## Lztr1 (Leucine-zipper-like transcription regulator 1) in Rattus norvegicus [A6JSL5]

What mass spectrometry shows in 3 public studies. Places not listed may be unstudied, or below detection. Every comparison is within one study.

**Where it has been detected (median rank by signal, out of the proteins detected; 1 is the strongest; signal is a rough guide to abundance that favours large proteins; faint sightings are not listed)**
cerebellum molecular layer	#3400 of 5100 (1 study)
INS-1E cells	#6200 of 10000 (1 study)

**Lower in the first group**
thapsigargin 200 nM (16 h) vs untreated [rat INS-1E insulinoma cells]: 2.2× (n=2)
thapsigargin 200 nM (24 h) vs untreated [rat INS-1E insulinoma cells]: 2.2× (n=2)

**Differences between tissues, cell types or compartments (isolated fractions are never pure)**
nucleus vs total lysate [Rattus norvegicus INS-1E cells]: 2.1× higher (n=3)